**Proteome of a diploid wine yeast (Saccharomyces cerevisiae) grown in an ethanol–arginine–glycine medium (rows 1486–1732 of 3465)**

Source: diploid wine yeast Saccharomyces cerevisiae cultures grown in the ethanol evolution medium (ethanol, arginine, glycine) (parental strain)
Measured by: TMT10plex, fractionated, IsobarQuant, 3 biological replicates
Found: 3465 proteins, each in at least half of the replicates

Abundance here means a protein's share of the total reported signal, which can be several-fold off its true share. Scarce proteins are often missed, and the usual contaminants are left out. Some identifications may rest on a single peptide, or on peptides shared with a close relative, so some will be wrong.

PET191 (Mitochondrial protein PET191) [0.015%]
CAF16 (CCR4-associated factor 16) [0.015%]
RPL36A (Large ribosomal subunit protein eL36A) [0.015%]
IDI1 (Isopentenyl-diphosphate delta-isomerase) [0.015%]
MOT1 (TATA-binding protein-associated factor MOT1) [0.015%]
YGL140C (Uncharacterized membrane protein YGL140C) [0.015%]
PET117 (Protein PET117, mitochondrial) [0.015%]
CTI6 (Histone deacetylase complex subunit CTI6) [0.015%]
NUP82 (Nucleoporin NUP82) [0.015%]
MCM7 (DNA replication licensing factor MCM7) [0.015%]
YNL208W (Uncharacterized protein YNL208W) [0.015%]
PRD1 (Saccharolysin) [0.015%]
SRP72 (Signal recognition particle subunit SRP72) [0.015%]
PKH3 (Serine/threonine-protein kinase PKH3) [0.015%]
RSR1 (Ras-related protein RSR1) [0.015%]
GFA1 (Glutamine--fructose-6-phosphate aminotransferase [isomerizing]) [0.015%]
SDH4 (Succinate dehydrogenase [ubiquinone] cytochrome b small subunit, mitochondrial) [0.015%]
ADH6 (NADP-dependent alcohol dehydrogenase 6) [0.015%]
RCN2 (Regulator of calcineurin 2) [0.015%]
CCS1 (Superoxide dismutase 1 copper chaperone) [0.015%]
DPB4 (DNA polymerase epsilon subunit D) [0.015%]
SLU7 (Pre-mRNA-splicing factor SLU7) [0.015%]
PAF1 (RNA polymerase II-associated protein 1) [0.015%]
MSH6 (DNA mismatch repair protein MSH6) [0.015%]
CDC11 (Cell division control protein 11) [0.015%]
DUF1 (DUB-associated factor 1) [0.015%]
IRA1 (Inhibitory regulator protein IRA1) [0.015%]
CET1 (mRNA-capping enzyme subunit beta) [0.015%]
RMD9 (RNA-binding protein RMD9, mitochondrial) [0.015%]
SHR3 (Secretory component protein SHR3) [0.015%]
SGA1 (Glucoamylase, intracellular sporulation-specific) [0.015%]
NSA2 (Ribosome biogenesis protein NSA2) [0.015%]
SAP190 (SIT4-associating protein SAP190) [0.015%]
CDC14 (Tyrosine-protein phosphatase CDC14) [0.015%]
FPK1 (Flippase kinase 1) [0.015%]
FAF1 (Protein FAF1) [0.015%]
SUR2 (Sphingolipid C4-hydroxylase SUR2) [0.015%]
DET1 (Broad-range acid phosphatase DET1) [0.015%]
SCS2 (Vesicle-associated membrane protein-associated protein SCS2) [0.015%]
ARG2 (Amino-acid acetyltransferase, mitochondrial) [0.015%]
YNL040W (Putative alanyl-tRNA editing protein alaX) [0.014%]
RIA1 (Ribosome assembly protein 1) [0.014%]
AZF1 (Transcription factor AZF1) [0.014%]
GRX3 (Monothiol glutaredoxin-3) [0.014%]
SOL3 (6-phosphogluconolactonase 3) [0.014%]
LAS17 (Proline-rich protein LAS17) [0.014%]
RPC40 (DNA-directed RNA polymerases I and III subunit RPAC1) [0.014%]
SEC23 (Protein transport protein SEC23) [0.014%]
ALF1 (Tubulin-specific chaperone B) [0.014%]
BIM1 (Protein BIM1) [0.014%]
RRP8 (25S rRNA (adenine(645)-N(1))-methyltransferase) [0.014%]
ECM4 (Glutathione S-transferase omega-like 2) [0.014%]
YJU2 (Splicing factor YJU2) [0.014%]
SHE9 (Sensitive to high expression protein 9, mitochondrial) [0.014%]
YPR098C (Uncharacterized mitochondrial outer membrane protein YPR098C) [0.014%]
GPM2 (Phosphoglycerate mutase 2) [0.014%]
MST1 (Threonine--tRNA ligase, mitochondrial) [0.014%]
RTG3 (Retrograde regulation protein 3) [0.014%]
SMD1 (Small nuclear ribonucleoprotein Sm D1) [0.014%]
FZF1 (Zinc finger protein FZF1) [0.014%]
MRPL6 (Large ribosomal subunit protein uL6m) [0.014%]
FCF1 (rRNA-processing protein FCF1) [0.014%]
YKL063C (Uncharacterized protein YKL063C) [0.014%]
PTH2 (Peptidyl-tRNA hydrolase 2) [0.014%]
LIA1 (Deoxyhypusine hydroxylase) [0.014%]
FCP1 (RNA polymerase II subunit A C-terminal domain phosphatase) [0.014%]
RIP1 (Cytochrome b-c1 complex subunit Rieske, mitochondrial) [0.014%]
ELP3 (Elongator complex protein 3) [0.014%]
SDA1 (Protein SDA1) [0.014%]
TUB2 (Tubulin beta chain) [0.014%]
CYT1 (Cytochrome c1, heme protein, mitochondrial) [0.014%]
ABZ1 (Aminodeoxychorismate synthase) [0.014%]
POB3 (FACT complex subunit POB3) [0.014%]
FMO1 (Thiol-specific monooxygenase) [0.014%]
DTD1 (D-aminoacyl-tRNA deacylase) [0.014%]
SOK1 (Protein SOK1) [0.014%]
YER134C (Putative magnesium-dependent phosphatase YER134C) [0.014%]
YSY6 (Protein YSY6) [0.014%]
HDA2 (HDA1 complex subunit 2) [0.014%]
SCW4 (Probable family 17 glucosidase SCW4) [0.014%]
BNA6 (Nicotinate-nucleotide pyrophosphorylase [carboxylating]) [0.014%]
TRM5 (tRNA (guanine(37)-N(1))-methyltransferase) [0.014%]
CPT1 (Cholinephosphotransferase 1) [0.014%]
NHP6B (Non-histone chromosomal protein 6B) [0.014%]
CYC1 (Cytochrome c isoform 1) [0.014%]
EMP47 (Protein EMP47) [0.014%]
UTP13 (U3 small nucleolar RNA-associated protein 13) [0.014%]
MRPL28 (Large ribosomal subunit protein mL40) [0.014%]
HEF3 (Elongation factor 3B) [0.014%]
YAP3 (AP-1-like transcription factor YAP3) [0.014%]
UFD4 (Ubiquitin fusion degradation protein 4) [0.014%]
RSA3 (Ribosome assembly protein 3) [0.014%]
BNA1 (3-hydroxyanthranilate 3,4-dioxygenase) [0.014%]
GIP2 (GLC7-interacting protein 2) [0.014%]
RPO31 (DNA-directed RNA polymerase III subunit RPC1) [0.014%]
RTC1 (Restriction of telomere capping protein 1) [0.014%]
SNU23 (23 kDa U4/U6.U5 small nuclear ribonucleoprotein component) [0.014%]
IMD4 (Inosine-5'-monophosphate dehydrogenase 4) [0.014%]
BUD6 (Bud site selection protein 6) [0.014%]
YGR126W (Uncharacterized protein YGR126W) [0.014%]
DLD2 (D-2-hydroxyglutarate--pyruvate transhydrogenase DLD2) [0.014%]
APL3 (AP-2 complex subunit alpha) [0.014%]
MNN5 (Alpha-1,2-mannosyltransferase MNN5) [0.014%]
RHO1 (GTP-binding protein RHO1) [0.014%]
FTH1 (Iron transporter FTH1) [0.013%]
ARC19 (Actin-related protein 2/3 complex subunit 4) [0.013%]
SRO7 (Lethal(2) giant larvae protein homolog SRO7) [0.013%]
YKL023W (Uncharacterized protein YKL023W) [0.013%]
EMC5 (ER membrane protein complex subunit 5) [0.013%]
YPT7 (Ypt/Rab-type GTPase YPT7) [0.013%]
HBN1 (Putative nitroreductase HBN1) [0.013%]
SSU72 (RNA polymerase II subunit A C-terminal domain phosphatase SSU72) [0.013%]
FUR1 (Uracil phosphoribosyltransferase) [0.013%]
HLJ1 (Protein HLJ1) [0.013%]
PRE2 (Proteasome subunit beta type-5) [0.013%]
GCD2 (Translation initiation factor eIF2B subunit delta) [0.013%]
RSA4 (Ribosome assembly protein 4) [0.013%]
YIL055C (Uncharacterized protein YIL055C) [0.013%]
PAM1 (Protein PAM1) [0.013%]
PHO86 (Inorganic phosphate transporter PHO86) [0.013%]
ALD3 (Aldehyde dehydrogenase [NAD(P)+] 2) [0.013%]
MEU1 (S-methyl-5'-thioadenosine phosphorylase) [0.013%]
MSD1 (Aspartate--tRNA ligase, mitochondrial) [0.013%]
MIX14 (Mitochondrial intermembrane space cysteine motif-containing protein MIX14) [0.013%]
IRC22 (Increased recombination centers protein 22) [0.013%]
HIS2 (Histidinol-phosphatase) [0.013%]
RPN7 (26S proteasome regulatory subunit RPN7) [0.013%]
SCY1 (Protein kinase-like protein SCY1) [0.013%]
GDI1 (Rab GDP-dissociation inhibitor) [0.013%]
SPT8 (SAGA complex subunit SPT8) [0.013%]
PWP1 (Periodic tryptophan protein 1) [0.013%]
FAA2 (Long-chain-fatty-acid--CoA ligase 2) [0.013%]
CMR1 (DNA damage-binding protein CMR1) [0.013%]
HIS5 (Histidinol-phosphate aminotransferase) [0.013%]
DRE2 (Fe-S cluster assembly protein DRE2) [0.013%]
YSA1 (ADP-ribose pyrophosphatase) [0.013%]
SPB4 (ATP-dependent rRNA helicase SPB4) [0.013%]
DFM1 (DER1-like family member protein 1) [0.013%]
YCF1 (Metal resistance protein YCF1) [0.013%]
PUT1 (Proline dehydrogenase, mitochondrial) [0.013%]
POL32 (DNA polymerase delta subunit 3) [0.013%]
LIP5 (Lipoyl synthase, mitochondrial) [0.013%]
IRC15 (Increased recombination centers protein 15) [0.013%]
SMT3 (Ubiquitin-like protein SMT3) [0.013%]
ENT1 (Epsin-1) [0.013%]
BLM10 (Proteasome activator BLM10) [0.013%]
CEX1 (Cytoplasmic export protein 1) [0.013%]
YDR381C-A (Uncharacterized mitochondrial outer membrane protein YDR381C-A) [0.013%]
RPL31A (Large ribosomal subunit protein eL31A) [0.013%]
CIT3 (Citrate synthase 3, mitochondrial) [0.013%]
RXT2 (Transcriptional regulatory protein RXT2) [0.013%]
RPB11 (DNA-directed RNA polymerase II subunit RPB11) [0.013%]
YFR045W (Uncharacterized mitochondrial carrier YFR045W) [0.013%]
HUB1 (Ubiquitin-like modifier HUB1) [0.013%]
NUP100 (Nucleoporin NUP100/NSP100) [0.013%]
GTO1 (Glutathione S-transferase omega-like 1) [0.013%]
ERV25 (Endoplasmic reticulum vesicle protein 25) [0.013%]
MIC10 (MICOS complex subunit MIC10) [0.013%]
SPT15 (TATA-box-binding protein) [0.013%]
PHO23 (Transcriptional regulatory protein PHO23) [0.013%]
YGR111W (Uncharacterized protein YGR111W) [0.013%]
SEC31 (Protein transport protein SEC31) [0.013%]
IOC2 (ISWI one complex protein 2) [0.013%]
PRS4 (Ribose-phosphate pyrophosphokinase 4) [0.013%]
UBX7 (UBX domain-containing protein 7) [0.013%]
RFC2 (Replication factor C subunit 2) [0.013%]
MDV1 (Mitochondrial division protein 1) [0.013%]
DIA4 (Serine--tRNA ligase, mitochondrial) [0.013%]
MFB1 (Mitochondrial F-box protein MFB1) [0.013%]
JNM1 (Nuclear migration protein JNM1) [0.013%]
ARP2 (Actin-related protein 2) [0.013%]
YIM1 (Protein YIM1) [0.013%]
YCK1 (Casein kinase I homolog 1) [0.013%]
LSM7 (LSM complex subunit LSM7) [0.013%]
AGE2 (ADP-ribosylation factor GTPase-activating protein effector protein 2) [0.013%]
YPT32 (GTP-binding protein YPT32/YPT11) [0.013%]
GDE1 (Glycerophosphocholine phosphodiesterase GDE1) [0.013%]
GRX7 (Monothiol glutaredoxin-7) [0.013%]
AIM46 (Altered inheritance of mitochondria protein 46, mitochondrial) [0.013%]
ATG9 (Autophagy-related protein 9) [0.013%]
PRS5 (Ribose-phosphate pyrophosphokinase 5) [0.013%]
CLA4 (Serine/threonine-protein kinase CLA4) [0.013%]
ASN2 (Asparagine synthetase [glutamine-hydrolyzing] 2) [0.012%]
RAD18 (Postreplication repair E3 ubiquitin-protein ligase RAD18) [0.012%]
RSM24 (Small ribosomal subunit protein mS35) [0.012%]
LEC1 (PX domain-containing protein LEC1) [0.012%]
DPH1 (2-(3-amino-3-carboxypropyl)histidine synthase subunit 1) [0.012%]
ENT5 (Epsin-5) [0.012%]
IMP2' (Sugar utilization regulatory protein IMP2) [0.012%]
RPS9B (Small ribosomal subunit protein uS4B) [0.012%]
SSH1 (Sec sixty-one protein homolog) [0.012%]
ERP1 (Protein ERP1) [0.012%]
CPR7 (Peptidyl-prolyl cis-trans isomerase CYP7) [0.012%]
PMR1 (Calcium-transporting ATPase 1) [0.012%]
UTP10 (U3 small nucleolar RNA-associated protein 10) [0.012%]
OCH1 (Initiation-specific alpha-1,6-mannosyltransferase) [0.012%]
YGL108C (Uncharacterized protein YGL108C) [0.012%]
NRD1 (Protein NRD1) [0.012%]
YLR419W (Putative ATP-dependent RNA helicase YLR419W) [0.012%]
EXO84 (Exocyst complex component EXO84) [0.012%]
YCK3 (Casein kinase I homolog 3) [0.012%]
KTR4 (Probable mannosyltransferase KTR4) [0.012%]
CKB2 (Casein kinase II subunit beta') [0.012%]
EMG1 (Ribosomal RNA small subunit methyltransferase NEP1) [0.012%]
JLP2 (Protein JLP2) [0.012%]
UBP2 (Ubiquitin carboxyl-terminal hydrolase 2) [0.012%]
FMP32 (Protein FMP32, mitochondrial) [0.012%]
CYB5 (Cytochrome b5) [0.012%]
PHO13 (4-nitrophenylphosphatase) [0.012%]
NUP116 (Nucleoporin NUP116/NSP116) [0.012%]
IRA2 (Inhibitory regulator protein IRA2) [0.012%]
NNR1 (NAD(P)H-hydrate epimerase) [0.012%]
CAB2 (Phosphopantothenate--cysteine ligase CAB2) [0.012%]
YNR021W (UPF0674 endoplasmic reticulum membrane protein YNR021W) [0.012%]
MRPL8 (Large ribosomal subunit protein bL17m) [0.012%]
SEH1 (Nucleoporin SEH1) [0.012%]
TGL1 (Sterol esterase TGL1) [0.012%]
COF1 (Cofilin) [0.012%]
SEC72 (Translocation protein SEC72) [0.012%]
EAP1 (Protein EAP1) [0.012%]
AIM4 (Altered inheritance of mitochondria protein 4) [0.012%]
RPL8B (Large ribosomal subunit protein eL8B) [0.012%]
MRPL49 (Large ribosomal subunit protein bL21m) [0.012%]
YPT52 (GTP-binding protein YPT52) [0.012%]
RRS1 (Regulator of ribosome biosynthesis) [0.012%]
TRM7 (tRNA (cytidine(32)/guanosine(34)-2'-O)-methyltransferase) [0.012%]
COG3 (Conserved oligomeric Golgi complex subunit 3) [0.012%]
GRH1 (GRASP65 homolog protein 1) [0.012%]
MRPL32 (Large ribosomal subunit protein bL32m) [0.012%]
MRPL25 (Large ribosomal subunit protein mL59) [0.012%]
SED5 (Integral membrane protein SED5) [0.012%]
DSD1 (D-serine dehydratase) [0.012%]
DDI1 (DNA damage-inducible protein 1) [0.012%]
ATP12 (Protein ATP12, mitochondrial) [0.012%]
BUD2 (Inhibitory regulator protein BUD2/CLA2) [0.012%]
PKH2 (Serine/threonine-protein kinase PKH2) [0.012%]
OM14 (Mitochondrial outer membrane protein OM14) [0.012%]
PEP1 (Vacuolar protein sorting/targeting protein VPS10) [0.012%]
MSP1 (Outer mitochondrial transmembrane helix translocase) [0.012%]
RAD51 (DNA repair protein RAD51) [0.012%]
PMT2 (Dolichyl-phosphate-mannose--protein mannosyltransferase 2) [0.012%]
STE11 (Serine/threonine-protein kinase STE11) [0.012%]
RBA50 (RNA polymerase II-associated protein RBA50) [0.012%]
RVS167 (Reduced viability upon starvation protein 167) [0.012%]
PRP40 (Pre-mRNA-processing protein PRP40) [0.012%]
TAF13 (Transcription initiation factor TFIID subunit 13) [0.012%]
RBG1 (Ribosome-interacting GTPase 1) [0.012%]